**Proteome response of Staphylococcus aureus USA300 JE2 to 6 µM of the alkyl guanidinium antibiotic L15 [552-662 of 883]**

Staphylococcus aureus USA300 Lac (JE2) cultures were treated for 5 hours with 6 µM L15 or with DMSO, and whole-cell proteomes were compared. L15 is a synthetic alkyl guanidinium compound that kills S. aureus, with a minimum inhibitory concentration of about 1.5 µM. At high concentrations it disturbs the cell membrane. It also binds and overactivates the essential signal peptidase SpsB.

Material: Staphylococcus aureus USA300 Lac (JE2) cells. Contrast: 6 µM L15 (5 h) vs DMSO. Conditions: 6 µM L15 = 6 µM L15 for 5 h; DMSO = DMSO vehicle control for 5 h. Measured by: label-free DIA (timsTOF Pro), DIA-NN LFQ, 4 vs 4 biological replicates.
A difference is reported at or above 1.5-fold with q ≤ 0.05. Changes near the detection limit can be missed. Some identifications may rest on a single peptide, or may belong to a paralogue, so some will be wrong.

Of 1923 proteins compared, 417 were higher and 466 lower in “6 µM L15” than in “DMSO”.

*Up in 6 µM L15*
SAUSA300_2450 (DedA family protein) [A0A0H2XIR8]: 1.9-fold, 4/4 agree; SAUSA300_1556 (Putative GTP-binding protein) [A0A0H2XFA5]: 1.9-fold, 4/4 agree; SAUSA300_1554 (Uncharacterized protein) [A0A0H2XI06]: 1.8-fold, 4/4 agree; SAUSA300_1798 (DNA-binding response regulator) [A0A0H2XHP5]: 1.8-fold, 4/4 agree; lacC (Tagatose-6-phosphate kinase) [Q2FET9]: 1.8-fold, 4/4 agree; SAUSA300_0724 (Putative lipoprotein) [A0A0H2XIF2]: 1.8-fold, 4/4 agree; mobB (Molybdopterin-guanine dinucleotide biosynthesis protein B) [A0A0H2XE14]: 1.8-fold, 4/4 agree; ligA (DNA ligase) [Q2FFJ1]: 1.8-fold, 4/4 agree; pfkA (ATP-dependent 6-phosphofructokinase) [A0A0H2XGD7]: 1.8-fold, 4/4 agree; SAUSA300_2299 (Multidrug resistance protein A, drug resistance transporter) [A0A0H2XF16]: 1.8-fold, 4/4 agree; mutS2 (Endonuclease MutS2) [Q2FHT7]: 1.8-fold, 4/4 agree; SAUSA300_2529 (PhnB-like domain-containing protein) [A0A0H2XH33]: 1.8-fold, 4/4 agree; srtA (Sortase) [A0A0H2XJ22]: 1.8-fold, 4/4 agree; SAUSA300_0628 (Teichoic acid biosynthesis protein D) [A0A0H2XED9]: 1.8-fold, 4/4 agree; SAUSA300_1438 (PhiSLT ORF401-like protein, integrase) [A0A0H2XE22]: 1.8-fold, 4/4 agree; def (Peptide deformylase) [A0A0H2XIK0]: 1.8-fold, 4/4 agree; SAUSA300_2422 (Uncharacterized oxidoreductase SAUSA300_2422) [Q2FE21]: 1.8-fold, 4/4 agree; SAUSA300_1186 (YlbF family regulator) [A0A0H2XGQ0]: 1.8-fold, 2/2 agree; SAUSA300_0485 (Cell-division initiation protein) [A0A0H2XFQ2]: 1.8-fold, 4/4 agree; mnmA (tRNA-specific 2-thiouridylase MnmA) [Q2FGA5]: 1.8-fold, 4/4 agree; SAUSA300_0503 (HTH-type transcriptional regulator NorG) [A0A0H2XF80]: 1.8-fold, 4/4 agree; rsmG (Ribosomal RNA small subunit methyltransferase G) [Q2FDF0]: 1.8-fold, 4/4 agree; SAUSA300_2235 (Iron compound ABC transporter, iron compound-binding protein) [A0A0H2XFG0]: 1.8-fold, 4/4 agree; sodA (Superoxide dismutase [Mn/Fe] 1) [Q2FGH0]: 1.8-fold, 4/4 agree; SAUSA300_0812 (Phage capsid protein) [A0A0H2XJ51]: 1.8-fold, 4/4 agree; SAUSA300_1875 (Exonuclease) [A0A0H2XGN9]: 1.8-fold, 4/4 agree; SAUSA300_0424 (Putative cobalamin synthesis protein) [A0A0H2XH14]: 1.8-fold, 4/4 agree; dtd (D-aminoacyl-tRNA deacylase) [Q2FG94]: 1.8-fold, 4/4 agree; trxB (Thioredoxin reductase) [A0A0H2XHQ2]: 1.7-fold, 4/4 agree.
SAUSA300_1175 (Uncharacterized protein) [A0A0H2XIU5]: 1.7-fold, 4/4 agree; SAUSA300_1650 (Uncharacterized protein) [A0A0H2XFX6]: 1.7-fold, 4/4 agree; crr (PTS system, glucose-specific IIA component) [A0A0H2XJ98]: 1.7-fold, 4/4 agree; fhuG (Probable heme-iron transport system permease protein IsdF) [A0A0H2XG48]: 1.7-fold, 4/4 agree; rpsA (30S ribosomal protein S1) [A0A0H2XIC6]: 1.7-fold, 4/4 agree; gyrA (DNA gyrase subunit A) [Q2FKQ0]: 1.7-fold, 4/4 agree; SAUSA300_0922 (Membrane protein, TerC family) [A0A0H2XIW2]: 1.7-fold, 4/4 agree; mfd (Transcription-repair-coupling factor) [Q2FJD8]: 1.7-fold, 4/4 agree; SAUSA300_1180 (Uncharacterized protein) [A0A0H2XH27]: 1.7-fold, 4/4 agree; ribBA (Riboflavin biosynthesis protein RibBA) [A0A0H2XH77]: 1.7-fold, 4/4 agree; SAUSA300_1106 (Putative lipoprotein) [A0A0H2XF17]: 1.7-fold, 4/4 agree; mnhD1 (Na(+)/H(+) antiporter subunit D1) [Q2FIC6]: 1.7-fold, 4/4 agree; SAUSA300_1850 (Metal-dependent hydrolase) [A0A0H2XG67]: 1.7-fold, 4/4 agree; SAUSA300_0565 (UPF0382 membrane protein SAUSA300_0565) [Q2FJ60]: 1.7-fold, 4/4 agree; moaE (Molybdopterin converting factor, subunit 2) [A0A0H2XJJ5]: 1.7-fold, 4/4 agree; SAUSA300_1197 (Glutathione peroxidase) [A0A0H2XEC3]: 1.7-fold, 4/4 agree; pyc (Pyruvate carboxylase) [A0A0H2XGF8]: 1.7-fold, 4/4 agree; SAUSA300_0595 (DUF1934 family protein) [A0A0H2XHG2]: 1.7-fold, 4/4 agree; cobB (NAD-dependent protein deacetylase) [A0A0H2XID9]: 1.7-fold, 4/4 agree; isdB (Iron-regulated surface determinant protein B) [Q2FHV2]: 1.7-fold, 4/4 agree; SAUSA300_0303 (Putative lipoprotein) [A0A0H2XGB8]: 1.7-fold, 4/4 agree; cmk ((d)CMP kinase) [A0A0H2XGA5]: 1.7-fold, 4/4 agree; hisD (Histidinol dehydrogenase) [A0A0H2XGJ7]: 1.7-fold, 3/3 agree; thiD (Phosphomethylpyrimidine kinase) [A0A0H2XGZ0]: 1.7-fold, 4/4 agree; gyrB (DNA gyrase subunit B) [Q2FKQ1]: 1.7-fold, 4/4 agree; era (GTPase Era) [Q2FGF6]: 1.7-fold, 4/4 agree; agrC (Accessory gene regulator protein C) [A0A0H2XKA3]: 1.7-fold, 4/4 agree.

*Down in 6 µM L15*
narT (Probable nitrate transporter NarT) [Q2FEB0]: 2-fold, 2/2 agree; hutU (Urocanate hydratase) [A0A0H2XDW3]: 2-fold, 4/4 agree; arlR (Response regulator ArlR) [Q2FH23]: 2-fold, 4/4 agree; SAUSA300_0265 (Putative ribose operon repressor) [A0A0H2XFC5]: 2-fold, 4/4 agree; SAUSA300_1750 (SMEK domain-containing protein) [A0A0H2XK90]: 2-fold, 4/4 agree; SAUSA300_0210 (Maltose ABC transporter, permease protein) [A0A0H2XGF9]: 2-fold, 4/4 agree; SAUSA300_0410 (Uncharacterized lipoprotein SAUSA300_0410) [Q2FJK4]: 2-fold, 3/3 agree; SAUSA300_1970 (Putative exonuclease) [A0A0H2XFR8]: 2-fold, 4/4 agree.
nrdD (Anaerobic ribonucleotide reductase, large subunit) [A0A0H2XG23]: 2-fold, 4/4 agree; lytH (Probable cell wall amidase LytH) [Q2FG95]: 2-fold, 4/4 agree; SAUSA300_1805 (Putative tRNA (cytidine(34)-2'-O)-methyltransferase) [A0A0H2XE18]: 2-fold, 4/4 agree; SAUSA300_2070 (Threonylcarbamoyl-AMP synthase) [A0A0H2XJW1]: 2-fold, 4/4 agree; oppA (Oligopeptide ABC transporter, substrate-binding protein) [A0A0H2XIJ5]: 2-fold, 4/4 agree; SAUSA300_0067 (Universal stress protein family) [A0A0H2XKH6]: 2-fold, 4/4 agree; ilvA (L-threonine dehydratase biosynthetic IlvA) [Q2FF63]: 2-fold, 4/4 agree; SAUSA300_1019 (YlbF family regulator) [A0A0H2XDY7]: 2-fold, 4/4 agree.
SAUSA300_0769 (Putative lipoprotein) [A0A0H2XHH4]: 2-fold, 4/4 agree; SAUSA300_2548 (Metallo-beta-lactamase domain-containing protein) [A0A0H2XG36]: 2-fold, 4/4 agree; potA (Spermidine/putrescine import ATP-binding protein PotA) [Q2FHY1]: 2-fold, 4/4 agree; SAUSA300_0749 (Gluconeogenesis factor) [A0A0H2XK03]: 2-fold, 4/4 agree; SAUSA300_0689 (Glycosyl transferase, group 2 family protein) [A0A0H2XEV7]: 2-fold, 4/4 agree; SAUSA300_1803 (Staphylococcal protein) [A0A0H2XIA7]: 2-fold, 4/4 agree; pabA (Para-aminobenzoate synthase, glutamine amidotransferase, component II) [A0A0H2XK89]: 2-fold, 4/4 agree; menH (Putative 2-succinyl-6-hydroxy-2,4-cyclohexadiene-1-carboxylate synthase) [A0A0H2XHI9]: 2-fold, 4/4 agree.
rsbW (Serine-protein kinase RsbW) [Q2FF59]: 2-fold, 4/4 agree; SAUSA300_0272 (ABC-2 type transporter transmembrane domain-containing protein) [A0A0H2XFR0]: 1.9-fold, 4/4 agree; ilvC (Ketol-acid reductoisomerase (NADP(+))) [Q2FF68]: 1.9-fold, 4/4 agree; SAUSA300_2480 (Transcriptional regulator, LysR family) [A0A0H2XI75]: 1.9-fold, 4/4 agree; SAUSA300_1373 (Ferredoxin) [A0A0H2XJ27]: 1.9-fold, 4/4 agree; SAUSA300_0529 (RNA-binding protein SAUSA300_0529) [Q2FJ96]: 1.9-fold, 4/4 agree; mtlD (Mannitol-1-phosphate 5-dehydrogenase) [Q2FEX4]: 1.9-fold, 4/4 agree; sarZ (HTH-type transcriptional regulator SarZ) [Q2FEB2]: 1.9-fold, 4/4 agree.
SAUSA300_0309 (Putative hemin import ATP-binding protein HrtA) [A0A0H2XG18]: 1.9-fold, 4/4 agree; ecfA1 (Energy-coupling factor transporter ATP-binding protein EcfA1) [Q2FER7]: 1.9-fold, 4/4 agree; SAUSA300_0831 (Cytosolic protein) [A0A0H2XHL7]: 1.9-fold, 4/4 agree; atpH (ATP synthase subunit delta) [Q2FF21]: 1.9-fold, 4/4 agree; SAUSA300_2234 (Inosine-uridine preferring nucleoside hydrolase) [A0A0H2XI41]: 1.9-fold, 4/4 agree; SAUSA300_0923 (Serine protease HtrA-like) [Q2FI55]: 1.9-fold, 4/4 agree; SAUSA300_2236 (Acyl-CoA dehydrogenase) [A0A0H2XI18]: 1.9-fold, 4/4 agree; rnmV (Ribonuclease M5) [A0A0H2XGL4]: 1.9-fold, 4/4 agree.
ptpA (Low molecular weight protein-tyrosine-phosphatase PtpA) [Q2FFL4]: 1.9-fold, 4/4 agree; crtO (Glycosyl-4,4'-diaponeurosporenoate acyltransferase) [Q2FDU2]: 1.9-fold, 4/4 agree; SAUSA300_1003 (Uncharacterized protein) [A0A0H2XJD9]: 1.9-fold, 4/4 agree; epiF (Lantibiotic epidermin immunity protein F) [A0A0H2XGC6]: 1.9-fold, 4/4 agree; gudB (Glutamate dehydrogenase) [A0A0H2XHC2]: 1.9-fold, 4/4 agree; xerC (Tyrosine recombinase XerC) [Q2FHI6]: 1.9-fold, 4/4 agree; SAUSA300_2518 (Uncharacterized hydrolase SAUSA300_2518) [Q2FDS6]: 1.9-fold, 4/4 agree; SAUSA300_0316 (ROK family protein) [A0A0H2XJN5]: 1.9-fold, 4/4 agree.
pyrC (Dihydroorotase) [A0A0H2XIA8]: 1.8-fold, 4/4 agree; der (GTPase Der) [Q2FGW7]: 1.8-fold, 4/4 agree; SAUSA300_1859 (Uncharacterized protein) [A0A0H2XGU3]: 1.8-fold, 4/4 agree; SAUSA300_0717 (Ribonucleoside-diphosphate reductase) [A0A0H2XI26]: 1.8-fold, 4/4 agree; SAUSA300_2348 (Uncharacterized protein) [A0A0H2XIF5]: 1.8-fold, 4/4 agree; tcaR (Transcriptional regulator TcaR) [A0A0H2XDW4]: 1.8-fold, 4/4 agree; purM (Phosphoribosylformylglycinamidine cyclo-ligase) [Q2FI07]: 1.8-fold, 4/4 agree.